# Cpped1 (Serine/threonine-protein phosphatase CPPED1) in Rattus norvegicus

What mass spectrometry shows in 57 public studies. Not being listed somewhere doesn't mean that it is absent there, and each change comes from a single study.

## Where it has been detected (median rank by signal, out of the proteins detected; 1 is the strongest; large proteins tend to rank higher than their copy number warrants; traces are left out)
- intestinal fluid  rank 83 of 480 (1 study)
- NR8383 cells  rank 770 of 3700 (2 studies, 570 to 980)
- PC12 cells  rank 740 of 2900 (2 studies, 560 to 920)
- kidney tubules  rank 1300 of 5900 (1 study)
- kidney  rank 1100 of 4000 (6 studies, 810 to 1200)
- skeletal muscle  rank 900 of 2600 (2 studies, 740 to 1100)
- liver  rank 1000 of 3300 (13 studies, middle half 830 to 1100)
- lung  rank 1500 of 5100 (3 studies, 1500 to 4500)
- plantaris muscle  rank 740 of 1100 (1 study)
- right ventricle  rank 1700 of 5300 (1 study)
- INS-1 832/13 cells  rank 1400 of 3200 (1 study)
- left ventricle  rank 1800 of 5400 (1 study)
- right atrium  rank 2000 of 5700 (1 study)
- heart  rank 1700 of 4200 (9 studies, middle half 1300 to 2000)
- primary hepatocytes  rank 1300 of 2200 (1 study)
- left atrium  rank 2100 of 5600 (1 study)
- Sertoli cells  rank 2000 of 4400 (1 study)
- spleen  rank 1600 of 2600 (1 study)
- spinal cord  rank 2500 of 6200 (3 studies, 2100 to 2700)
- testis  rank 1700 of 2900 (3 studies, 1600 to 1900)
- heart left ventricle  rank 1900 of 3400 (3 studies, 1600 to 2000)
- cardiomyocytes  rank 2300 of 4700 (2 studies, 1800 to 2900)
- cultured neuronal cells  rank 2700 of 6300 (1 study)
- INS-1 cells  rank 2500 of 5000 (1 study)
- lateral septum  rank 2200 of 3800 (1 study)
- glomerulus  rank 3000 of 6200 (1 study)
- trigeminal ganglion  rank 2800 of 4800 (1 study)
- spermatids  rank 2600 of 4200 (1 study)
- frontal cortex  rank 3100 of 5800 (2 studies, 2700 to 3500)
- spermatocytes  rank 2700 of 4300 (1 study)
- submandibular gland  rank 2900 of 4700 (1 study)
- INS-1E cells  rank 4600 of 10000 (1 study)
- hippocampus  rank 4300 of 8500 (2 studies, 3600 to 5000)
- neurointermediate lobe of pituitary  rank 4100 of 7300 (2 studies, 3700 to 4500)
- bone marrow mesenchymal stromal cells  rank 4300 of 7300 (1 study)

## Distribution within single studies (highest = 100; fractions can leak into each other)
- liver 100, kidney 65, skeletal muscle 37, heart 31, down to brain 13
- kidney 100, skeletal muscle 84, lung 35, testis 32
- microvascular fragment spheroids 100, angiotumoroids 58, tumor cell spheroids 42
- fractions of INS-1E cells: cytoplasm 100, whole 43, nucleus 7

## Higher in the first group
- ZSF1 obese HFpEF vs WKY control, in liver of rats: 1.6x (n=5)

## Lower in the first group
- angiotumoroid (tumor cells plus microvascular fragments) vs microvascular fragment spheroid, in angiotumoroids of primary rat breast tumor cells co-cultured with adipose-derived microvascular fragments in low-attachment culture vs spheroids of rat adipose-derived microvascular fragments grown in low-attachment culture: 1.7x (n=4)
- bile acid diet (1% w/w, 10 days) vs control diet, in colonic epithelial cells isolated from male Wistar Munich rats: 1.5x (n=5)
- Tbx18 transduction vs GFP transduction, in neonatal rat ventricular myocytes in culture: 1.3x (n=5)
- ATG5 knockout vs wild type, in rat PC12 cells (total cell lysate): 1.5x (n=3)

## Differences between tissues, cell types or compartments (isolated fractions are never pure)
- brain vs liver, in Rattus norvegicus: quantified only in liver (n=3)
- cytoplasm vs total lysate, in Rattus norvegicus INS-1E cells: 1.8x higher (n=3)
- membrane fraction vs total lysate, in Rattus norvegicus INS-1E cells: quantified only in total (n=3)
- nucleus vs total lysate, in Rattus norvegicus INS-1E cells: 5.8x lower (n=3)
- kidney vs lung, in Rattus norvegicus: 3.5x higher (n=8, technical repeats)
- tubules vs glomeruli, after ex vivo perifusion, in Rattus norvegicus: 4x higher (n=3)
- liver vs brain, in Rattus norvegicus: 6.9x higher (n=8, technical repeats)
- lung vs kidney, in Rattus norvegicus: 2.9x lower (n=4)
- testis vs liver, both fresh frozen, in Rattus norvegicus: 2.9x lower (n=4)
- testis vs kidney, in Rattus norvegicus: 2.9x lower (n=4)